Sus scrofa NDUFAF6 NADH dehydrogenase (ubiquinone) complex I, assembly factor 6 [ENSSSCP00000006504]

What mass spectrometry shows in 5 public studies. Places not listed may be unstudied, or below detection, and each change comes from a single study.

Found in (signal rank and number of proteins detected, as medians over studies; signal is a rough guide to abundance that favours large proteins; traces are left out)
• right ventricle	#1400 of 5000 (1 study)
• left ventricle	#1400 of 5000 (1 study)
• left atrium	#1700 of 5200 (1 study)
• right atrium	#2000 of 5200 (1 study)
• heart	#1500 of 2400 (1 study)
• heart left ventricle	#2100 of 3500 (1 study)
• stomach pylorus	#2100 of 3000 (1 study)
• anterior pituitary cells	#4500 of 6400 (1 study)